Title: LOC100780375 (Uncharacterized protein) in Glycine max

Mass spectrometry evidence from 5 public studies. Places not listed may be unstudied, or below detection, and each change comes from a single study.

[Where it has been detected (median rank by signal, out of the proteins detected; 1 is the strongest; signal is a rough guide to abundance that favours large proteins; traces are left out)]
seed	#1100 of 3500 (1 study)
root	#1600 of 5500 (1 study)
leaf	#1900 of 7200 (1 study)
alternative protein food	#1500 of 4300 (1 study)
radicle	#1300 of 3100 (1 study)